== E3 ubiquitin-protein ligase (ITCH) in Sus scrofa ==

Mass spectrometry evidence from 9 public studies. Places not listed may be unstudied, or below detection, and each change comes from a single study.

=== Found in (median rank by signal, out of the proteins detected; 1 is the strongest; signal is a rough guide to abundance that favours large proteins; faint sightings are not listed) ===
lung | rank 170 of 920 (1 study)
anterior pituitary cells | rank 2000 of 6400 (1 study)
IPEC-J2 cells (Sus scrofa with Salmonella enterica) | rank 1200 of 2100 (1 study)
IPEC-J2 cells | rank 1300 of 2000 (1 study)
pancreatic ductal organoids | rank 3300 of 8300 (1 study)
caudate nucleus | rank 2900 of 5100 (1 study)
pancreas | rank 3500 of 6500 (2 studies, 3200 to 3800)
lung | rank 3800 of 6100 (1 study)

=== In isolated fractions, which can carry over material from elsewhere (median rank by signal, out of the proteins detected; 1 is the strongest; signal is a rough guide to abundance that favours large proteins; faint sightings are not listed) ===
gastric parietal cells, tubulovesicles | rank 130 of 2400 (1 study)
gastric parietal cells, stimulation-associated vesicles | rank 360 of 2400 (1 study)